== Proteome of Butyrivibrio fibrisolvens and Anaerobutyricum hallii co-cultures grown on fructose (1 to 396 of 1585) ==

Butyrivibrio fibrisolvens is a rumen bacterium that breaks down plant polysaccharides and produces butyrate. Anaerobutyricum hallii is a gut anaerobe that makes butyrate from sugars or from lactate and acetate. The two were grown together in YCFA medium with fructose, and the proteins of both in the cell pellet were measured together.

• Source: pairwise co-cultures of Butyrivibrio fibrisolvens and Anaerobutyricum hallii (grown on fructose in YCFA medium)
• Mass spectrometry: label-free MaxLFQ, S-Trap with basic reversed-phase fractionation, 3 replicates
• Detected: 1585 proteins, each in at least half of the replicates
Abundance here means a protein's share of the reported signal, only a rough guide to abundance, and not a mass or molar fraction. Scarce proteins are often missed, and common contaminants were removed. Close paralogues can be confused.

• SHI83999.1 glyceraldehyde 3-phosphate dehydrogenase [26000 ppm]
• SHI29118.1 multiple sugar transport system ATP-binding protein [21000 ppm]
• SHI46994.1 arabinogalactan oligomer / maltooligosaccharide transport system substrate-binding protein [15000 ppm]
• SHH02046.1 GGGtGRT protein [12000 ppm]
• SHI72338.1 butyryl-CoA dehydrogenase [11000 ppm]
• SHH48055.1 small subunit ribosomal protein S16 [11000 ppm]
• SHH83935.1 pyruvate phosphate dikinase [10000 ppm]
• SHI28581.1 formate C-acetyltransferase [9500 ppm]
• SHI26939.1 large subunit ribosomal protein L10 [9300 ppm]
• SHH69157.1 putative multiple sugar transport system substrate-binding protein [9100 ppm]
• SHI29334.1 DNA-binding protein HU-beta [9000 ppm]
• SHH12853.1 oligopeptide transport system substrate-binding protein [8700 ppm]
• SHI26979.1 elongation factor Tu [8600 ppm]
• SHI34919.1 phosphoenolpyruvate carboxykinase (ATP) [8000 ppm]
• SHI72378.1 3-hydroxybutyryl-CoA dehydrogenase [7500 ppm]
• SHH53499.1 glutamate dehydrogenase (NADP+) [7500 ppm]
• SHI17667.1 raffinose/stachyose/melibiose transport system substrate-binding protein [7100 ppm]
• SHH89305.1 putative multiple sugar transport system substrate-binding protein [7100 ppm]
• SHI84055.1 phosphoglycerate kinase [7000 ppm]
• SHI25606.1 2-dehydro-3-deoxyphosphogluconate aldolase / (4S)-4-hydroxy-2-oxoglutarate aldolase [6900 ppm]
• SHI26946.1 large subunit ribosomal protein L7/L12 [6500 ppm]
• SHI27016.1 large subunit ribosomal protein L2 [6300 ppm]
• SHI26151.1 fructose-bisphosphate aldolase, class II [6300 ppm]
• SHI26968.1 small subunit ribosomal protein S7 [6300 ppm]
• SHI26952.1 DNA-directed RNA polymerase subunit beta [6100 ppm]
• SHI27053.1 large subunit ribosomal protein L14 [6100 ppm]
• SHI26927.1 large subunit ribosomal protein L1 [6000 ppm]
• SHI27063.1 large subunit ribosomal protein L5 [5900 ppm]
• SHI04622.1 pyruvate-ferredoxin/flavodoxin oxidoreductase [5700 ppm]
• SHI24056.1 Acetyl-CoA carboxylase, carboxyltransferase component [5700 ppm]
• SHI12787.1 DNA-binding protein HU-beta [5400 ppm]
• SHI27058.1 large subunit ribosomal protein L24 [5300 ppm]
• SHI72300.1 electron transfer flavoprotein beta subunit [5300 ppm]
• SHI27005.1 large subunit ribosomal protein L4 [5100 ppm]
• SHI24041.1 Biotin-requiring enzyme [5100 ppm]
• SHI72257.1 electron transfer flavoprotein alpha subunit [4900 ppm]
• SHH02081.1 NifU homolog involved in Fe-S cluster formation [4900 ppm]
• SHI27032.1 small subunit ribosomal protein S3 [4700 ppm]
• SHI27194.1 large subunit ribosomal protein L13 [4600 ppm]
• SHI27100.1 large subunit ribosomal protein L30 [4600 ppm]
• SHI15256.1 small subunit ribosomal protein S2 [4500 ppm]
• SHI53714.1 L-fucose isomerase [4500 ppm]
• SHI27106.1 large subunit ribosomal protein L15 [4500 ppm]
• SHI53613.1 F-type H+-transporting ATPase subunit beta [4400 ppm]
• SHI98393.1 trigger factor [4400 ppm]
• SHI27198.1 small subunit ribosomal protein S9 [4400 ppm]
• SHI26974.1 elongation factor G [4300 ppm]
• SHI70787.1 putative aldouronate transport system substrate-binding protein [4300 ppm]
• SHI26869.1 butyrate kinase [4300 ppm]
• WP_096239028.1 pyruvate:ferredoxin (flavodoxin) oxidoreductase from Anaerobutyricum hallii [4300 ppm]
• SHI27149.1 small subunit ribosomal protein S4 [4200 ppm]
• SHI72426.1 enoyl-CoA hydratase [4100 ppm]
• SHI72467.1 acetyl-CoA C-acetyltransferase [3900 ppm]
• SHI27093.1 small subunit ribosomal protein S5 [3800 ppm]
• SHI27138.1 small subunit ribosomal protein S13 [3800 ppm]
• SHI49305.1 3-oxoacyl-[acyl-carrier-protein] reductase [3600 ppm]
• SHI27161.1 large subunit ribosomal protein L17 [3400 ppm]
• SHI49258.1 3-oxoacyl-[acyl-carrier-protein] synthase II [3300 ppm]
• SHI15246.1 elongation factor Ts [3300 ppm]
• SHI27010.1 large subunit ribosomal protein L23 [3300 ppm]
• SHI05043.1 small subunit ribosomal protein S6 [3300 ppm]
• SHI58327.1 ribosome recycling factor [3300 ppm]
• SHI15944.1 chaperonin GroEL [3200 ppm]
• SHI27021.1 small subunit ribosomal protein S19 [3200 ppm]
• SHI59313.1 polyribonucleotide nucleotidyltransferase [3200 ppm]
• SHH89614.1 glucose-6-phosphate isomerase [3200 ppm]
• SHI27087.1 large subunit ribosomal protein L18 [3100 ppm]
• SHI27042.1 large subunit ribosomal protein L29 [3100 ppm]
• SHI27080.1 large subunit ribosomal protein L6 [3000 ppm]
• SHJ06669.1 Helix-turn-helix domain-containing protein [3000 ppm]
• SHH45839.1 basic membrane protein A [2900 ppm]
• SHI70121.1 hypothetical protein SAMN02745229_03482 [2800 ppm]
• SHI20779.1 molecular chaperone DnaK [2800 ppm]
• SHH43614.1 small subunit ribosomal protein S20 [2800 ppm]
• SHI23076.1 large subunit ribosomal protein L28 [2700 ppm]
• SHI26862.1 phosphate butyryltransferase [2700 ppm]
• SHI24023.1 oxaloacetate decarboxylase, alpha subunit [2700 ppm]
• SHI86308.1 putative endopeptidase [2700 ppm]
• SHH12914.1 phosphoglycerate mutase [2700 ppm]
• SHH52696.1 PTS system, fructose-specific IIC component [2700 ppm]
• SHI27026.1 large subunit ribosomal protein L22 [2600 ppm]
• SHH48242.1 large subunit ribosomal protein L19 [2500 ppm]
• SHI84107.1 triosephosphate isomerase [2500 ppm]
• SHI23304.1 large subunit ribosomal protein L21 [2500 ppm]
• SHI26994.1 SSU ribosomal protein S10P [2500 ppm]
• WP_096241211.1 elongation factor Tu from Anaerobutyricum hallii [2500 ppm]
• SHI26957.1 DNA-directed RNA polymerase subunit beta' [2500 ppm]
• SHH42211.1 phosphoserine aminotransferase apoenzyme [2400 ppm]
• SHI17678.1 sucrose phosphorylase [2400 ppm]
• SHI84552.1 small subunit ribosomal protein S1 [2400 ppm]
• SHI24093.1 SSU ribosomal protein S21P [2400 ppm]
• SHI26920.1 large subunit ribosomal protein L11 [2300 ppm]
• WP_005346657.1 ketol-acid reductoisomerase from Anaerobutyricum hallii [2300 ppm]
• WP_096238951.1 enoyl-CoA hydratase from Anaerobutyricum hallii [2300 ppm]
• SHI26962.1 SSU ribosomal protein S12P [2200 ppm]
• WP_021906452.1 electron transfer flavoprotein subunit beta/FixA family protein from Anaerobutyricum hallii [2200 ppm]
• SHI36567.1 Regulator of protease activity HflC, stomatin/prohibitin superfamily [2100 ppm]
• SHI27155.1 DNA-directed RNA polymerase subunit alpha [2100 ppm]
• SHI29565.1 alpha-glucosidase [2100 ppm]
• SHI11560.1 large subunit ribosomal protein L20 [2100 ppm]
• SHI27000.1 large subunit ribosomal protein L3 [2000 ppm]
• SHI93832.1 hypothetical protein SAMN02745229_03866 [2000 ppm]
• SHH03631.1 glutamate synthase (NADPH/NADH) small chain [2000 ppm]
• SHH40870.1 recombination protein RecA [2000 ppm]
• SHI23321.1 large subunit ribosomal protein L27 [2000 ppm]
• SHI18757.1 Rubrerythrin [1900 ppm]
• SHI35611.1 multiple sugar transport system substrate-binding protein [1900 ppm]
• SHI18563.1 multiple sugar transport system substrate-binding protein [1900 ppm]
• SHH82532.1 3-deoxy-D-arabinoheptulosonate-7-phosphate synthase [1900 ppm]
• SHI02920.1 superoxide reductase [1900 ppm]
• SHI27072.1 small subunit ribosomal protein S8 [1900 ppm]
• SHI98348.1 ATP-dependent Clp protease, protease subunit [1900 ppm]
• SHI24395.1 elongation factor G [1900 ppm]
• SHH42247.1 D-3-phosphoglycerate dehydrogenase [1800 ppm]
• SHI36298.1 6-phosphofructokinase [1800 ppm]
• SHI40397.1 cold shock protein (beta-ribbon, CspA family) [1800 ppm]
• SHJ05842.1 phosphoglucomutase [1800 ppm]
• SHH41724.1 Membrane protease subunit, stomatin/prohibitin family, contains C-terminal Zn-ribbon domain [1800 ppm]
• SHI28609.1 protein of unknown function [1800 ppm]
• SHI72508.1 putative sigma-54 modulation protein [1800 ppm]
• SHI85291.1 deoxyribose-phosphate aldolase [1700 ppm]
• SHH12083.1 Leucyl aminopeptidase (aminopeptidase T) [1700 ppm]
• SHH94531.1 glycerate dehydrogenase [1700 ppm]
• SHI59259.1 small subunit ribosomal protein S15 [1700 ppm]
• SHI27037.1 large subunit ribosomal protein L16 [1600 ppm]
• SHI22822.1 ketol-acid reductoisomerase [1600 ppm]
• SHH93898.1 DNA-binding protein HU-beta [1600 ppm]
• SHI28351.1 dTDP-glucose 4,6-dehydratase [1600 ppm]
• SHH03747.1 Formate-tetrahydrofolate ligase [1500 ppm]
• WP_096239574.1 bifunctional 4-hydroxy-3-methylbut-2-enyl diphosphate reductase/30S ribosomal protein S1 from Anaerobutyricum hallii [1500 ppm]
• WP_096239467.1 NADP-specific glutamate dehydrogenase from Anaerobutyricum hallii [1500 ppm]
• SHI27642.1 diaminopimelate dehydrogenase [1500 ppm]
• SHI17688.1 alpha-galactosidase [1400 ppm]
• WP_005344954.1 30S ribosomal protein S7 from Anaerobutyricum hallii [1400 ppm]
• SHI36203.1 methionine adenosyltransferase [1400 ppm]
• SHH85117.1 putative aldouronate transport system substrate-binding protein [1400 ppm]
• SHI71951.1 Listeria/Bacterioides repeat-containing protein, partial [1400 ppm]
• SHI29268.1 Uncharacterized conserved protein YaaN involved in tellurite resistance [1400 ppm]
• WP_096241126.1 30S ribosomal protein S8 from Anaerobutyricum hallii [1300 ppm]
• SHH42085.1 zinc-ribbon domain-containing protein [1300 ppm]
• SHI27048.1 small subunit ribosomal protein S17 [1300 ppm]
• SHI18727.1 xylulose-5-phosphate/fructose-6-phosphate phosphoketolase [1300 ppm]
• SHH53624.1 elongation factor P [1300 ppm]
• SHI18534.1 Uncharacterized protein, pyridoxamine 5'-phosphate oxidase (PNPOx-like) family [1300 ppm]
• SHH52740.1 phosphocarrier protein [1300 ppm]
• SHH70392.1 transketolase [1300 ppm]
• SHI29943.1 asparaginyl-tRNA synthetase [1300 ppm]
• SHI20685.1 PTS HPr component phosphorylation site [1300 ppm]
• WP_005344640.1 30S ribosomal protein S9 from Anaerobutyricum hallii [1300 ppm]
• SHI53514.1 F-type H+-transporting ATPase subunit alpha [1200 ppm]
• SHI29611.1 fructose-bisphosphate aldolase, class II [1200 ppm]
• SHH55323.1 raffinose/stachyose/melibiose transport system substrate-binding protein [1200 ppm]
• WP_096241125.1 50S ribosomal protein L6 from Anaerobutyricum hallii [1200 ppm]
• SHI20474.1 rod shape-determining protein MreB [1200 ppm]
• SHI43357.1 Isoleucyl-tRNA synthetase [1200 ppm]
• SHJ08253.1 acetyl-CoA C-acetyltransferase [1200 ppm]
• SHH93979.1 Protein of unknown function [1200 ppm]
• SHI13865.1 LL-diaminopimelate aminotransferase apoenzyme [1200 ppm]
• WP_096238955.1 butyryl-CoA:acetate CoA-transferase from Anaerobutyricum hallii [1100 ppm]
• SHI12658.1 6-phosphofructokinase 1 [1100 ppm]
• SHI93598.1 hypothetical protein SAMN02745229_03861 [1100 ppm]
• SHI24110.1 glycyl-tRNA synthetase [1100 ppm]
• SHI38533.1 zinc-ribbon domain-containing protein [1100 ppm]
• WP_096239083.1 class II fructose-1,6-bisphosphate aldolase from Anaerobutyricum hallii [1100 ppm]
• SHH03825.1 hypothetical protein SAMN02745229_00059 [1100 ppm]
• SHI11530.1 translation initiation factor IF-3 [1100 ppm]
• SHI26885.1 peptide chain release factor 2 [1100 ppm]
• SHH70425.1 transketolase [1100 ppm]
• SHI24493.1 Aspartyl aminopeptidase [1100 ppm]
• SHH69128.1 putative multiple sugar transport system ATP-binding protein [1100 ppm]
• SHI04001.1 UDP-glucuronate decarboxylase [1100 ppm]
• SHI40166.1 threonyl-tRNA synthetase [1100 ppm]
• SHI58847.1 NusA antitermination factor [1100 ppm]
• SHI70019.1 ABC transporter [1100 ppm]
• SHH03667.1 ferredoxin--NADP+ reductase [1100 ppm]
• SHH02238.1 aspartate-semialdehyde dehydrogenase [1100 ppm]
• SHI27143.1 small subunit ribosomal protein S11 [1100 ppm]
• SHI47034.1 arabinogalactan oligomer / maltooligosaccharide transport system permease protein [1100 ppm]
• SHI52269.1 peptidyl-prolyl cis-trans isomerase B (cyclophilin B) [1100 ppm]
• SHH12726.1 oligopeptide transport system ATP-binding protein [1000 ppm]
• SHJ06838.1 Predicted acetyltransferase [1000 ppm]
• SHI15931.1 adenine phosphoribosyltransferase [1000 ppm]
• SHJ03122.1 purine-nucleoside phosphorylase [980 ppm]
• SHH54030.1 cell division protein FtsZ [980 ppm]
• SHH66942.1 saccharopine dehydrogenase (NAD+, L-lysine forming) [980 ppm]
• SHI40534.1 4-hydroxy-tetrahydrodipicolinate synthase [980 ppm]
• SHH87810.1 tyrosyl-tRNA synthetase [980 ppm]
• SHI24166.1 DNA-binding regulatory protein, YebC/PmpR family [980 ppm]
• SHI05006.1 small subunit ribosomal protein S18 [970 ppm]
• WP_096241215.1 transketolase family protein from Anaerobutyricum hallii [960 ppm]
• SHI43309.1 zinc-ribbon domain-containing protein [960 ppm]
• SHI28345.1 glucose-1-phosphate thymidylyltransferase [940 ppm]
• SHI25612.1 2-dehydro-3-deoxygluconokinase [940 ppm]
• SHI05024.1 single-strand DNA-binding protein [940 ppm]
• SHI53182.1 aspartyl-tRNA synthetase [940 ppm]
• SHI26074.1 adenosylhomocysteine nucleosidase [940 ppm]
• WP_096241138.1 F0F1 ATP synthase subunit beta from Anaerobutyricum hallii [940 ppm]
• WP_096239055.1 6-phosphofructokinase from Anaerobutyricum hallii [930 ppm]
• SHH47466.1 phosphate acetyltransferase [930 ppm]
• SHI85187.1 threonine synthase [920 ppm]
• SHH45800.1 ABC-type glycerol-3-phosphate transport system, substrate-binding protein [910 ppm]
• WP_096241301.1 diol dehydratase small subunit from Anaerobutyricum hallii [910 ppm]
• WP_096241401.1 bifunctional diaminohydroxyphosphoribosylaminopyrimidine deaminase/5-amino-6-(5-phosphoribosylamino)uracil reductase RibD from Anaerobutyricum hallii [900 ppm]
• WP_096241115.1 DNA-directed RNA polymerase subunit alpha from Anaerobutyricum hallii [900 ppm]
• SHI10862.1 Inosine-uridine nucleoside N-ribohydrolase [890 ppm]
• SHI46784.1 hypothetical protein SAMN02745229_03136 [890 ppm]
• SHI29915.1 trigger factor [880 ppm]
• SHH69564.1 multiple sugar transport system substrate-binding protein [880 ppm]
• SHI46619.1 phosphoribosylamine--glycine ligase [870 ppm]
• WP_096241303.1 propanediol/glycerol family dehydratase large subunit from Anaerobutyricum hallii [870 ppm]
• WP_096240742.1 phosphoenolpyruvate--protein phosphotransferase from Anaerobutyricum hallii [870 ppm]
• SHI58236.1 Polymer-forming protein [860 ppm]
• SHI12701.1 phosphoglucomutase [860 ppm]
• SHH88801.1 rod shape-determining protein MreB [850 ppm]
• WP_021908208.1 4Fe-4S dicluster domain-containing protein from Anaerobutyricum hallii [850 ppm]
• SHI26899.1 large subunit ribosomal protein L33 [850 ppm]
• SHI77902.1 F-type H+-transporting ATPase subunit beta [850 ppm]
• SHI56765.1 seryl-tRNA synthetase [840 ppm]
• WP_021907829.1 50S ribosomal protein L2 from Anaerobutyricum hallii [840 ppm]
• SHI49404.1 enoyl-[acyl-carrier protein] reductase II [840 ppm]
• SHI20832.1 aldose 1-epimerase [840 ppm]
• SHI85344.1 Xaa-Pro aminopeptidase [840 ppm]
• SHH47553.1 large subunit ribosomal protein L32 [830 ppm]
• SHI04307.1 stage V sporulation protein G [830 ppm]
• SHI24101.1 alanyl-tRNA synthetase [820 ppm]
• SHI27119.1 Adenylate kinase [820 ppm]
• SHI03706.1 UDP-N-acetyl-D-galactosamine dehydrogenase [820 ppm]
• SHI04668.1 large subunit ribosomal protein L9 [820 ppm]
• SHI46329.1 orotidine-5'-phosphate decarboxylase [810 ppm]
• SHH12823.1 oligopeptide transport system permease protein [810 ppm]
• SHI43585.1 aconitate hydratase [810 ppm]
• SHI39295.1 methionyl-tRNA synthetase [800 ppm]
• SHI26080.1 S-ribosylhomocysteine lyase /quorum-sensing autoinducer 2 (AI-2) synthesis protein LuxS [800 ppm]
• SHI28932.1 transcription elongation factor GreA [800 ppm]
• SHI22864.1 branched-chain amino acid aminotransferase [800 ppm]
• SHI51999.1 glucokinase [790 ppm]
• SHI98010.1 phosphoglucosamine mutase [790 ppm]
• SHI12899.1 ech hydrogenase subunit E [780 ppm]
• SHI44098.1 4-diphosphocytidyl-2-C-methyl-D-erythritol kinase [780 ppm]
• SHI29284.1 prolyl-tRNA synthetase [780 ppm]
• SHI26914.1 transcription antitermination protein nusG [780 ppm]
• SHI53803.1 UDP-N-acetylglucosamine/UDP-N-acetylgalactosaminediphosphorylase [770 ppm]
• SHI15366.1 two-component system, chemotaxis family, response regulator CheB [770 ppm]
• SHI12912.1 4Fe-4S dicluster domain-containing protein [770 ppm]
• SHI29052.1 methionyl-tRNA synthetase [770 ppm]
• SHI04531.1 uracil phosphoribosyltransferase [770 ppm]
• SHI29420.1 hypoxanthine phosphoribosyltransferase [760 ppm]
• SHI12648.1 Carbon starvation protein CstA [760 ppm]
• SHI40628.1 GTP-binding protein [760 ppm]
• SHI47148.1 putative hydrolase of the HAD superfamily [760 ppm]
• SHI49353.1 [acyl-carrier-protein] S-malonyltransferase [760 ppm]
• SHH83840.1 tryptophan synthase beta chain [760 ppm]
• SHI84711.1 electron transport complex protein RnfC [760 ppm]
• SHI27112.1 protein translocase subunit secY/sec61 alpha [760 ppm]
• SHI04428.1 ribose-phosphate pyrophosphokinase [750 ppm]
• SHI17607.1 hypothetical protein SAMN02745229_01871 [750 ppm]
• SHI31365.1 GDSL-like Lipase/Acylhydrolase [750 ppm]
• SHH42804.1 hypothetical protein SAMN02745229_00422 [750 ppm]
• SHI89980.1 SecD/SecF fusion protein [750 ppm]
• SHH83862.1 ATPase components of ABC transporters with duplicated ATPase domains [750 ppm]
• SHH48798.1 GTP-binding protein [750 ppm]
• SHI58284.1 uridylate kinase [740 ppm]
• SHI48475.1 leucyl-tRNA synthetase [740 ppm]
• SHI53562.1 F-type H+-transporting ATPase subunit gamma [740 ppm]
• SHI72756.1 SseB protein N-terminal domain-containing protein [740 ppm]
• SHI53361.1 F-type H+-transporting ATPase subunit c [730 ppm]
• SHI20792.1 molecular chaperone GrpE [730 ppm]
• SHI46203.1 D-methionine transport system substrate-binding protein [730 ppm]
• SHI27777.1 valyl-tRNA synthetase [730 ppm]
• SHI53861.1 UDP-glucose 4-epimerase [720 ppm]
• SHI20392.1 dTDP-4-dehydrorhamnose reductase [720 ppm]
• SHI29102.1 Uncharacterized membrane protein YesL [720 ppm]
• SHI47077.1 arabinogalactan oligomer / maltooligosaccharide transport system permease protein [710 ppm]
• SHI59001.1 translation initiation factor IF-2 [710 ppm]
• WP_021907833.1 50S ribosomal protein L29 from Anaerobutyricum hallii [700 ppm]
• SHI77997.1 F-type H+-transporting ATPase subunit b [700 ppm]
• SHI27793.1 aspartate-ammonia ligase [700 ppm]
• SHI18329.1 protein of unknown function [690 ppm]
• SHH87629.1 TldD protein [690 ppm]
• SHJ13847.1 hypothetical protein SAMN02745229_04142, partial [690 ppm, detected in 2 of 3]
• WP_096241399.1 6,7-dimethyl-8-ribityllumazine synthase from Anaerobutyricum hallii [690 ppm]
• SHH45713.1 Multidrug efflux pump subunit AcrA (membrane-fusion protein) [680 ppm]
• WP_096239601.1 dihydroxyacetone kinase subunit DhaK from Anaerobutyricum hallii [680 ppm]
• SHI29994.1 GMP synthase (glutamine-hydrolysing) [680 ppm]
• SHH87880.1 purine-nucleoside phosphorylase [680 ppm]
• SHI39594.1 pyruvate kinase [680 ppm]
• SHI28575.1 pyruvate formate lyase activating enzyme [680 ppm]
• SHI92359.1 aspartate kinase [680 ppm]
• SHH89259.1 putative multiple sugar transport system ATP-binding protein [680 ppm]
• SHI93465.1 ABC-type glycerol-3-phosphate transport system, substrate-binding protein [680 ppm]
• SHH13428.1 flotillin [680 ppm]
• SHH03942.1 glucose-1-phosphate adenylyltransferase [670 ppm]
• SHI17362.1 flagellin [670 ppm]
• SHH48201.1 uridine phosphorylase [670 ppm]
• SHH11616.1 Nucleoside-diphosphate-sugar epimerase [670 ppm]
• SHI59052.1 ribosome-binding factor A [660 ppm]
• SHI11545.1 large subunit ribosomal protein L35 [660 ppm]
• SHI98309.1 ATP-dependent Clp protease ATP-binding subunit ClpX [660 ppm]
• SHH03206.1 6-phosphogluconolactonase [660 ppm]
• SHI49446.1 3-oxoacyl-[acyl-carrier-protein] synthase-3 [650 ppm]
• SHI46071.1 cysteine synthase A [650 ppm]
• SHH41302.1 hypothetical protein SAMN02745229_00379 [640 ppm]
• WP_096240966.1 phosphoribosylaminoimidazolesuccinocarboxamide synthase from Anaerobutyricum hallii [640 ppm]
• SHH66770.1 multiple sugar transport system substrate-binding protein [640 ppm]
• SHI23338.1 RNA-binding protein [640 ppm]
• SHH88488.1 glutamyl-tRNA synthetase [640 ppm]
• SHI47303.1 phosphoribosylformylglycinamidine synthase [630 ppm]
• SHH88963.1 hypothetical protein SAMN02745229_01087 [630 ppm]
• SHI92496.1 IMP dehydrogenase [630 ppm]
• SHI10804.1 glucosamine--fructose-6-phosphate aminotransferase (isomerizing) [630 ppm]
• SHI40209.1 SEC-C motif-containing protein [620 ppm]
• SHI15226.1 septum site-determining protein MinD [620 ppm]
• SHI20526.1 cell division transport system ATP-binding protein [620 ppm]
• SHI20048.1 branched-chain amino acid transport system substrate-binding protein [610 ppm]
• SHI82196.1 ribose transport system substrate-binding protein [610 ppm]
• SHI28945.1 lysyl-tRNA synthetase, class 2 [610 ppm]
• SHI46531.1 phosphoribosylformylglycinamidine cyclo-ligase [610 ppm]
• SHH46662.1 methylglyoxal synthase [610 ppm]
• SHH03981.1 glucose-1-phosphate adenylyltransferase [610 ppm]
• SHI84974.1 electron transport complex, RnfABCDGE type, B subunit [600 ppm]
• SHI77965.1 F-type H+-transporting ATPase subunit alpha [600 ppm]
• SHI55703.1 replication restart DNA helicase PriA [600 ppm]
• SHI56021.1 DNA gyrase subunit A [600 ppm]
• SHI13875.1 CTP synthase [590 ppm]
• SHI61799.1 glutamate-1-semialdehyde 2,1-aminomutase [590 ppm]
• SHI22195.1 L-ascorbate metabolism protein UlaG, beta-lactamase superfamily [590 ppm]
• SHI38194.1 beta-1,4-mannooligosaccharide/beta-1,4-mannosyl-N-acetylglucosamine phosphorylase [590 ppm]
• SHI24501.1 phenylalanyl-tRNA synthetase beta subunit [580 ppm]
• WP_096239530.1 PTS mannose transporter subunit IIAB from Anaerobutyricum hallii [580 ppm]
• SHI17657.1 raffinose/stachyose/melibiose transport system permease protein [570 ppm]
• SHI43912.1 dihydroorotate dehydrogenase (NAD+) catalytic subunit [570 ppm]
• SHI11490.1 Adenylosuccinate synthetase [570 ppm]
• SHH66539.1 gluconate 5-dehydrogenase [570 ppm]
• SHH69207.1 Alcohol dehydrogenase, class IV [570 ppm]
• SHI29155.1 carbohydrate diacid regulator [570 ppm]
• SHI26876.1 preprotein translocase subunit SecA [560 ppm]
• SHH85794.1 beta-glucosidase [560 ppm]
• SHI56425.1 YidC/Oxa1 family membrane protein insertase [560 ppm]
• SHI52903.1 beta-glucosidase [550 ppm]
• SHI04344.1 glucose-1-phosphate adenylyltransferase [550 ppm]
• SHI23093.1 hypothetical protein SAMN02745229_02239 [550 ppm]
• SHI18580.1 multiple sugar transport system ATP-binding protein [550 ppm]
• SHI13046.1 Capsular polysaccharide biosynthesis protein [550 ppm]
• SHI20707.1 cysteine desulfurase [550 ppm]
• SHI18241.1 Putative aminopeptidase FrvX [550 ppm]
• SHI88704.1 UDP-glucose 4-epimerase [540 ppm]
• WP_096240718.1 carboxyl transferase from Anaerobutyricum hallii [540 ppm]
• WP_096239004.1 glycerol kinase GlpK from Anaerobutyricum hallii [540 ppm]
• SHI12585.1 O-acetylhomoserine (thiol)-lyase [540 ppm]
• SHH12883.1 oligoendopeptidase F [540 ppm]
• SHI80241.1 ABC-type Na+ efflux pump, permease component [530 ppm]
• SHH47508.1 acetate kinase [530 ppm]
• SHI29888.1 hypothetical protein SAMN02745229_02857 [530 ppm]
• SHI58573.1 4-hydroxy-3-methylbut-2-en-1-yl diphosphate synthase [530 ppm]
• SHI28613.1 xylulokinase [520 ppm]
• SHH56011.1 trk system potassium uptake protein TrkA [520 ppm]
• SHH55110.1 PmbA protein [520 ppm]
• SHI73170.1 CDP-glycerol glycerophosphotransferase [520 ppm]
• SHI23211.1 histidinol dehydrogenase [520 ppm]
• SHI82355.1 Predicted phospholipase, patatin/cPLA2 family [520 ppm]
• SHH01852.1 thioredoxin [510 ppm]
• SHI80164.1 ABC-2 type transport system ATP-binding protein [510 ppm]
• SHI58472.1 1-deoxy-D-xylulose 5-phosphate reductoisomerase [510 ppm]
• SHI27067.1 small subunit ribosomal protein S14 [510 ppm]
• SHI12888.1 Respiratory-chain NADH dehydrogenase, subunit [510 ppm]
• SHI34871.1 Alpha galactosidase A [500 ppm]
• SHI15958.1 chaperonin GroES [500 ppm]
• SHJ07141.1 TIGR00266 family protein [500 ppm]
• SHH82284.1 two-component system, chemotaxis family, response regulator CheV [500 ppm]
• SHI53408.1 F-type H+-transporting ATPase subunit b [490 ppm]
• SHI04327.1 glucose-1-phosphate adenylyltransferase [490 ppm]
• SHH94227.1 tryptophanyl-tRNA synthetase [490 ppm]
• SHI28617.1 Phosphomannomutase [480 ppm]
• SHI72801.1 aspartyl aminopeptidase [480 ppm]
• SHH54537.1 hypothetical protein SAMN02745229_00632 [480 ppm]
• WP_096241400.1 GTP cyclohydrolase II from Anaerobutyricum hallii [480 ppm]
• SHH47805.1 threonine dehydratase [480 ppm]
• WP_096240551.1 chaperonin GroEL from Anaerobutyricum hallii [480 ppm]
• SHI17699.1 LacI family transcriptional regulator [480 ppm]
• WP_096239422.1 rubrerythrin family protein from Anaerobutyricum hallii [480 ppm]
• SHI90143.1 peptide deformylase [470 ppm]
• SHI46494.1 5-(carboxyamino)imidazole ribonucleotide mutase [470 ppm]
• SHI99591.1 5'-nucleotidase [470 ppm]
• SHH88385.1 ABC-2 type transport system ATP-binding protein [470 ppm]
• SHI15464.1 two-component system, chemotaxis family, response regulator CheY [470 ppm]
• SHI56469.1 spoIIIJ-associated protein [470 ppm]
• SHI56063.1 DNA gyrase subunit B [470 ppm]
• SHI36110.1 uncharacterized protein SAMN02745229_02969 [460 ppm]
• SHI70073.1 iron(III) transport system permease protein [460 ppm]
• SHI28422.1 hypothetical protein SAMN02745229_02757 [460 ppm]
• SHH55478.1 hypothetical protein SAMN02745229_00656 [460 ppm]
• SHI24346.1 malate dehydrogenase (oxaloacetate-decarboxylating) [460 ppm]
• SHI25552.1 hypothetical protein SAMN02745229_02464 [460 ppm]
• SHI38116.1 mannose-6-phosphate isomerase, type 1 [450 ppm]
• SHI28493.1 carbon storage regulator, CsrA [450 ppm]
• SHI56293.1 large subunit ribosomal protein L34 [450 ppm]

The most abundant proteins are almost all from B. fibrisolvens: glycolytic enzymes, ribosomal proteins, the butyrate pathway (butyryl-CoA dehydrogenase, 3-hydroxybutyryl-CoA dehydrogenase, butyrate kinase) and many ABC sugar-transport binding proteins, including ones for oligosaccharides and aldouronates. A. hallii proteins such as pyruvate:ferredoxin oxidoreductase rank lower, suggesting it makes up a smaller share of the culture.